Whole-cell proteome of undifferentiated mouse Hoxb8 neutrophil progenitor cells [1-555 of 6671]

Hoxb8 cells are mouse myeloid progenitors held at about the promyelocyte stage by an estrogen-dependent Hoxb8 fusion protein. Removing estrogen and adding G-CSF and stem cell factor lets them mature into neutrophils over about four days. This sample was taken before differentiation began, while estrogen was still present. It pools control cells, CRISPR-engineered lines carrying heterozygous Vps18 mutations and a VPS18 rescue line. VPS18 is a core subunit of the CORVET and HOPS vesicle-tethering complexes.

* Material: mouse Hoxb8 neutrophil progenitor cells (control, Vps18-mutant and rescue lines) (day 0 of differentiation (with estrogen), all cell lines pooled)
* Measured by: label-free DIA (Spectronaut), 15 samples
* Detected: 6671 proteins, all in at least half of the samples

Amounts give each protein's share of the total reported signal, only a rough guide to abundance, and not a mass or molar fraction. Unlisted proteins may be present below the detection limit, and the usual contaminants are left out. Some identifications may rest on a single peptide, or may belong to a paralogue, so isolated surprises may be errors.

gene	abundance (%)	detected in
H2ac4/H2ac6/H2ac7/…	4.8	15/15
H2bc7/H2bc12	3.3	15/15
Actg1	2	15/15
Tubb4a	1.5	15/15
H4c1	1.4	15/15
H3c1/H3c2	1.3	15/15
Rps27a	1.1	15/15
Tubb4b	0.89	15/15
H1-3	0.73	15/15
Hspa8	0.64	15/15
Gapdh	0.6	15/15
Hsp90ab1	0.57	15/15
Tuba4a	0.56	15/15
Calr	0.56	15/15
Rps4x	0.54	15/15
Mpo	0.45	15/15
Npm1	0.42	15/15
Ppia	0.41	15/15
Eno1	0.4	15/15
Hspd1	0.36	15/15
Ctsg	0.36	15/15
Hspa5	0.33	15/15
Rpl8	0.31	15/15
Nme1	0.3	15/15
Slc25a5	0.3	15/15
Rps20	0.28	15/15
Eef2	0.28	15/15
Ywhaz	0.28	15/15
Mif	0.28	15/15
Eif5a	0.27	15/15
Hsp90aa1	0.27	15/15
Hspe1	0.26	15/15
Eef1a1	0.26	15/15
Vim	0.26	15/15
Hnrnpk	0.25	15/15
Rplp2	0.25	15/15
Ptma	0.25	15/15
Atp5f1b	0.25	15/15
Atp5f1a	0.24	15/15
Ncl	0.24	15/15
Rexo2	0.23	15/15
Ran	0.23	15/15
Pdia3	0.23	15/15
Pgam1	0.23	15/15
Rps13	0.23	15/15
Rpl15	0.22	15/15
Rps25	0.22	15/15
Rpl19	0.21	15/15
Rpl17	0.21	15/15
Rps14	0.21	15/15
Pgk1	0.21	15/15
Idh2	0.21	15/15
Rps9	0.21	15/15
H1-5	0.21	15/15
Aldoa	0.21	15/15
Ddx5	0.2	15/15
Set	0.2	15/15
Pabpc1	0.2	15/15
Lgals1	0.2	15/15
Rpl12	0.2	15/15
Shmt2	0.19	15/15
Rps3	0.19	15/15
Tkt	0.19	15/15
Rps16	0.19	15/15
H1-2	0.19	15/15
Rpsa	0.18	15/15
Cfl1	0.18	15/15
Sod1	0.18	15/15
Tuba1c	0.18	15/15
Eif4a2	0.17	15/15
Aldh2	0.17	15/15
Cs	0.17	15/15
Acta1	0.17	15/15
Rpl10	0.17	15/15
Hsp90b1	0.17	15/15
Rps19	0.17	15/15
Rps12	0.16	15/15
Ddx39a	0.16	15/15
Hnrnpf	0.16	15/15
Nme2	0.16	15/15
P4hb	0.16	15/15
Gm49804	0.16	15/15
Arhgdib	0.15	15/15
Rcc2	0.15	15/15
Hnrnpa3	0.15	15/15
Rttn	0.14	15/15
Hnrnpa2b1	0.14	15/15
Pfn1	0.14	15/15
Rpl18	0.14	15/15
Mdh2	0.14	15/15
Pgam2	0.14	15/15
Ptbp1	0.14	15/15
Myh9	0.14	15/15
Rpl28	0.14	15/15
Mtco2	0.13	15/15
Macroh2a1	0.13	15/15
Rps27	0.13	15/15
Cox5a	0.13	15/15
Serpinb1a	0.13	15/15
Fubp1	0.13	15/15
Tpi1	0.13	15/15
Coro1a	0.13	15/15
Hmgb2	0.13	15/15
Pcna	0.13	15/15
Rpl10a	0.12	15/15
Hmgb1	0.12	15/15
Rpl7a	0.12	15/15
Rps26	0.12	15/15
Pkm	0.12	15/15
Rps18	0.12	15/15
Tpm3	0.12	15/15
Pdia6	0.12	15/15
Anp32b	0.12	15/15
Stat5a	0.12	15/15
Rpl18a	0.12	15/15
Rpl6	0.12	15/15
Mybbp1a	0.12	15/15
Hnrnpab	0.12	15/15
Ybx1	0.12	15/15
Eftud2	0.12	15/15
Vapa	0.11	15/15
Pnn	0.11	15/15
Cox6b1	0.11	15/15
Rpl9	0.11	15/15
Eef1g	0.11	15/15
Rpl14	0.11	15/15
Hnrnpm	0.11	15/15
Rpl35	0.11	15/15
Pgd	0.11	15/15
Rps11	0.11	15/15
Txn	0.11	15/15
Ca2	0.11	15/15
Hnrnpl	0.11	15/15
Rpl3	0.11	15/15
Rpl7	0.11	15/15
Slc39a8	0.11	15/15
Hnrnpu	0.11	15/15
Phgdh	0.11	15/15
Rpl24	0.1	15/15
Lcp1	0.1	15/15
Abracl	0.1	15/15
Srrm1	0.1	15/15
Rplp0	0.1	15/15
Rps2	0.1	15/15
Hspa9	0.1	15/15
Ahcy	0.099	15/15
Tomm20	0.098	15/15
Hmgn2	0.095	15/15
Snrpg	0.095	15/15
Ssr1	0.094	15/15
Cox6c	0.094	15/15
Fkbp4	0.093	15/15
Tmem104	0.093	15/15
Snd1	0.092	15/15
Stip1	0.091	15/15
Tagln2	0.09	15/15
Canx	0.089	15/15
Uqcrc1	0.088	15/15
Rpl27	0.088	15/15
Hint1	0.087	15/15
Rack1	0.087	15/15
Rps21	0.087	15/15
H1-1	0.086	15/15
Rps23	0.086	15/15
Tuba3a	0.086	15/15
Calm1/Calm2/Calm3	0.086	15/15
Hm13	0.084	15/15
Eef1d	0.084	15/15
Rps6	0.084	15/15
Mdh1	0.083	15/15
Rpl5	0.083	15/15
Hk3	0.083	15/15
Rpl21	0.082	15/15
Tubb5	0.082	15/15
Rpl11	0.081	15/15
Cct4	0.081	15/15
Ldha	0.081	15/15
Vcp	0.081	15/15
Cct8	0.081	15/15
Rps15	0.081	15/15
Rpl13	0.08	15/15
Plekhf1	0.08	15/15
Myl6	0.079	15/15
H1-4	0.079	15/15
Hnrnpc	0.077	15/15
Hnrnpa1	0.077	15/15
Pcbp1	0.077	15/15
Tma7	0.076	15/15
Msn	0.076	15/15
Rpl31	0.076	15/15
Hnrnph2	0.076	15/15
Cse1l	0.075	15/15
Serbp1	0.075	15/15
Mcm3	0.075	15/15
Atpif1	0.074	15/15
Has1	0.074	15/15
Cct2	0.074	15/15
Ganab	0.073	15/15
Gart	0.073	15/15
Rpl13a	0.073	15/15
Zfand2b	0.072	15/15
Mcm6	0.072	15/15
Cox7a2	0.072	15/15
Rac2	0.072	15/15
Tcp1	0.072	15/15
Hdgf	0.071	15/15
Rdx	0.071	15/15
Ddx3x	0.071	15/15
Dhx9	0.071	15/15
Rps3a	0.07	15/15
Atp5f1c	0.07	15/15
Gtf2f2	0.07	15/15
Atic	0.07	15/15
Anp32a	0.07	15/15
H2ax	0.07	15/15
Rpn1	0.07	15/15
Vars1	0.069	15/15
Hmga1	0.069	15/15
Pdha1	0.069	15/15
Taldo1	0.069	15/15
Gm43738	0.069	15/15
Sh3bgrl3	0.069	15/15
Lman2	0.068	15/15
Prdx1	0.068	15/15
Kpnb1	0.068	15/15
Matr3	0.068	15/15
Dars1	0.068	15/15
Rps27l	0.068	15/15
Khsrp	0.067	15/15
Ankrd33b	0.067	14/15
Hspa2	0.066	15/15
Pcbp2	0.066	15/15
Pa2g4	0.066	15/15
Txnl1	0.066	15/15
Trim28	0.066	15/15
Impdh2	0.066	15/15
Flnb	0.066	15/15
Tpt1	0.065	15/15
Gpi	0.065	15/15
Gdi2	0.065	15/15
Cct6a	0.065	15/15
Mrpl13	0.065	15/15
Ube3a	0.065	15/15
Nup85	0.065	15/15
Srsf3	0.065	15/15
Rpl22	0.065	15/15
Ube2v1	0.064	15/15
Cct3	0.064	15/15
Capza2	0.064	15/15
Atp5mc2/Atp5mc3/Atp5mc1	0.063	15/15
Rpl35a	0.063	15/15
G3bp1	0.063	15/15
Srsf7	0.062	15/15
Anxa1	0.062	15/15
Tubb3	0.061	15/15
Dnaja1	0.061	15/15
Eif3f	0.061	15/15
Dbi	0.061	15/15
Rps24	0.06	15/15
Stmn1	0.06	15/15
Psmc1	0.06	15/15
Oxld1	0.06	15/15
Rpl26	0.06	15/15
Cbx3	0.06	15/15
Mcm7	0.059	15/15
H2-D1	0.059	15/15
Gm2a	0.059	15/15
Rpl29	0.059	15/15
Ddx21	0.059	15/15
Poll	0.058	15/15
Cct7	0.058	15/15
Rpl27a	0.058	15/15
Prtn3	0.057	15/15
Mcm5	0.057	15/15
Srm	0.057	15/15
Mcm2	0.057	15/15
Ranbp1	0.057	15/15
Pebp1	0.056	15/15
Eif3g	0.056	15/15
Dut	0.056	15/15
Anxa3	0.056	15/15
Tmpo	0.056	15/15
Fermt3	0.056	15/15
S100a9	0.056	15/15
Rps5	0.056	15/15
Mthfd1	0.055	15/15
Got2	0.055	15/15
Ube2i	0.055	15/15
Ddost	0.055	15/15
Cltc	0.055	15/15
Hyou1	0.055	15/15
Gclm	0.055	15/15
Anxa6	0.054	15/15
Eef1b	0.054	15/15
Eif3c	0.054	15/15
Tns3	0.054	15/15
Nasp	0.054	15/15
Capza1	0.054	15/15
Gpx1	0.053	15/15
Psma7	0.053	15/15
Ssr4	0.053	15/15
Sfpq	0.053	15/15
Psmc4	0.053	15/15
Rpl23	0.053	15/15
Sf3b1	0.053	15/15
Tln1	0.053	15/15
Prkcsh	0.053	15/15
Ddx39b	0.053	15/15
Snrpa1	0.052	15/15
Phb2	0.052	15/15
Aco2	0.052	15/15
Rbmx	0.052	15/15
Ppib	0.052	15/15
Ppid	0.052	15/15
Eif4b	0.052	15/15
Rpl38	0.052	15/15
Dlst	0.052	15/15
Ptpn6	0.052	15/15
Rpn2	0.052	15/15
H2-Ea	0.051	15/15
Caprin1	0.051	15/15
Tecr	0.051	15/15
Uap1l1	0.051	15/15
Vdac2	0.051	15/15
Rps28	0.051	15/15
Rpl36a	0.051	15/15
Fasn	0.051	15/15
Rbm39	0.051	15/15
Mlec	0.051	15/15
H2az1/H2az2	0.05	15/15
Atp5pd	0.05	15/15
Elavl1	0.05	15/15
Gsto1	0.05	15/15
Ywhab	0.05	15/15
Yars1	0.05	15/15
Tmed10	0.05	15/15
Cox5b	0.049	15/15
Tmsb4x	0.049	15/15
Psat1	0.049	15/15
Paics	0.049	15/15
Nhsl2	0.049	15/15
Napsa	0.049	15/15
Rps8	0.049	15/15
Prdx2	0.049	15/15
Crlf3	0.048	15/15
Clic1	0.048	15/15
Snrnp70	0.048	15/15
Capzb	0.048	15/15
Phb1	0.048	15/15
Ssb	0.048	15/15
Ube2m	0.047	15/15
Npm3	0.047	15/15
Prdx6	0.047	15/15
Ube2n	0.046	15/15
Dpysl2	0.046	15/15
Eif4g1	0.046	15/15
Srsf1	0.046	15/15
Slc3a2	0.046	15/15
Rps15a	0.045	15/15
Eif3b	0.045	15/15
Srsf2	0.045	15/15
Fh	0.045	15/15
Myl12b	0.045	15/15
Prorsd1	0.045	15/15
Prpf19	0.045	15/15
Isyna1	0.045	15/15
Prdx3	0.045	15/15
Etfb	0.045	15/15
Por	0.045	15/15
Psme1	0.045	15/15
Eif3a	0.044	15/15
Psmc2	0.044	15/15
Khdrbs1	0.044	15/15
Hnrnpd	0.044	15/15
Snu13	0.044	15/15
Atp5mf	0.044	15/15
Dld	0.044	15/15
Eif2s1	0.044	15/15
Mocs3	0.044	15/15
Sdha	0.043	15/15
Wdr1	0.043	15/15
Mcm4	0.043	15/15
Zfyve28	0.043	14/15
Usp5	0.043	15/15
Cyc1	0.043	15/15
Rplp1	0.042	15/15
Atp2a2	0.042	15/15
Ppa1	0.042	15/15
C1qbp	0.042	15/15
Nup155	0.042	15/15
Apex1	0.042	15/15
Cdk1	0.042	15/15
Ola1	0.042	15/15
Sptan1	0.042	15/15
Flna	0.042	15/15
Ssr3	0.042	15/15
Ptbp3	0.042	15/15
Eif2s3x	0.041	15/15
Banf1	0.041	15/15
Erp29	0.041	15/15
Vamp8	0.041	15/15
Gnb2	0.041	15/15
Ube2l3	0.041	15/15
Hnrnpa0	0.041	15/15
Baz1b	0.041	15/15
Slc25a3	0.041	15/15
Anxa5	0.041	15/15
Rap1a	0.04	15/15
Mtch2	0.04	15/15
Acot1	0.04	15/15
Rpl30	0.04	15/15
Sec61a1	0.04	15/15
Psmd6	0.04	15/15
Nop56	0.04	15/15
Cct5	0.04	15/15
Ruvbl2	0.04	15/15
Hsph1	0.04	15/15
Mat2a	0.04	15/15
Glrx3	0.04	15/15
Rpl36	0.04	14/15
Top2b	0.04	15/15
Ak2	0.04	15/15
Cd44	0.04	15/15
Syncrip	0.039	15/15
U2af1	0.039	15/15
Etfa	0.039	15/15
Top1	0.039	15/15
Rpl34	0.039	15/15
Ruvbl1	0.039	15/15
Pdia4	0.039	15/15
Tardbp	0.039	15/15
Psma5	0.039	15/15
Oat	0.039	15/15
Cad	0.039	15/15
Psmc6	0.039	15/15
Snrpd2	0.039	15/15
Alyref	0.038	15/15
Arhgdia	0.038	15/15
Dad1	0.038	15/15
Raly	0.038	15/15
Lman1	0.038	15/15
Rpl32	0.038	15/15
Uba1	0.038	15/15
Top2a	0.038	15/15
Prdx5	0.038	15/15
Myh14	0.038	15/15
Rab14	0.038	15/15
Rhoa	0.038	15/15
Arf1	0.038	15/15
Cycs	0.038	15/15
Mogs	0.037	15/15
Galk1	0.037	15/15
Thbs1	0.037	15/15
Mapk1	0.037	15/15
Hspa4	0.037	15/15
Lbr	0.037	15/15
Eif3d	0.037	15/15
Rcc1	0.037	15/15
Septin7	0.036	15/15
Rpl4	0.036	15/15
Dstn	0.036	15/15
Sf3b2	0.036	15/15
Acly	0.036	15/15
Tmed9	0.036	15/15
Ywhae	0.036	15/15
Ndufa4	0.036	15/15
Pck2	0.036	15/15
Cdv3	0.036	15/15
Lmnb1	0.036	15/15
Psmc3	0.036	15/15
Eif4h	0.035	15/15
H3-5/H3-3a	0.035	15/15
Rtn3	0.035	15/15
Glud1	0.035	15/15
Rpl23a	0.035	15/15
Csde1	0.035	15/15
Nucb1	0.035	15/15
Cmtm7	0.034	15/15
Rhog	0.034	15/15
Rnh1	0.034	15/15
Actr3	0.034	15/15
Upf1	0.034	15/15
Ssrp1	0.034	15/15
Clta	0.034	15/15
Trap1	0.034	15/15
Zfp947	0.034	15/15
Eif4a1	0.034	15/15
Cdc42	0.034	15/15
Eif3l	0.034	15/15
Suclg1	0.034	15/15
Lrrc59	0.034	15/15
Fau	0.034	15/15
Rsl1d1	0.034	15/15
Anp32e	0.034	15/15
Grb2	0.034	15/15
Park7	0.034	15/15
Psma6	0.034	15/15
Znf207	0.034	15/15
Umps	0.034	15/15
Ptpa	0.033	15/15
Mars1	0.033	15/15
Ipo5	0.033	15/15
Cox4i1	0.033	15/15
Hadhb	0.033	15/15
Rps7	0.033	15/15
Eif4e	0.033	15/15
Gmps	0.033	15/15
Uqcrc2	0.033	15/15
Atp5po	0.033	15/15
Psmc5	0.032	15/15
Psma3	0.032	15/15
Sumo1	0.032	15/15
Vdac1	0.032	15/15
Uchl5	0.032	15/15
Shmt1	0.032	15/15
Atp1a1	0.032	15/15
Nolc1	0.032	15/15
Dnaja2	0.032	15/15
Tax1bp1	0.032	15/15
Farsb	0.032	15/15
Uqcrfs1	0.031	15/15
Lap3	0.031	15/15
Nudc	0.031	15/15
Nutf2	0.031	15/15
Coro7	0.031	15/15
Srsf6	0.031	15/15
Rbbp4	0.031	15/15
Bzw2	0.031	15/15
Cyb5b	0.031	15/15
Ndufb4	0.031	15/15
Mri1	0.031	15/15
U2af2	0.031	15/15
Dnmt1	0.031	15/15
Atox1	0.031	15/15
Cotl1	0.031	15/15
Chd4	0.031	15/15
Smarcc1	0.031	15/15
Psap	0.03	15/15
Tufm	0.03	15/15
Cenpv	0.03	15/15
Spcs3	0.03	15/15
Atp5me	0.03	15/15
Sumo3	0.03	15/15
Aldh18a1	0.03	15/15
Cnih4	0.03	14/15
Eif3e	0.03	15/15
Srrt	0.03	15/15
Tfrc	0.03	15/15
Psma4	0.03	15/15
Eprs1	0.03	15/15
Hnrnpul2	0.03	15/15
Txndc12	0.03	15/15
Cyrib	0.03	15/15
Arpc1b	0.03	15/15
Card9	0.03	15/15

Beyond histones, actin, tubulin, chaperones and ribosomal proteins, the azurophil granule enzymes myeloperoxidase and cathepsin G rank among the most abundant proteins, as expected for cells at the promyelocyte stage. The progenitor marker CD34 is also detected. Because several genotypes are combined, this list describes Hoxb8 progenitors in general rather than any single line.